== CELE_Y39E4B.10 Uncharacterized protein in Caenorhabditis elegans ==

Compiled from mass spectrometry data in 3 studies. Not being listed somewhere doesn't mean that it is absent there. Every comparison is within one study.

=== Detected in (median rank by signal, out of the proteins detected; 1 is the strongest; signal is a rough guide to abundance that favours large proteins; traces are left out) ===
• whole organism | rank 2600 of 4500 (1 study)
• whole animal | rank 3500 of 6000 (1 study)

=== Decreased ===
• whole L1 larvae of Caenorhabditis elegans (wild type N2); UV-B (60 mJ/cm2, 6 h) vs mock treatment: 1.6x (n=5)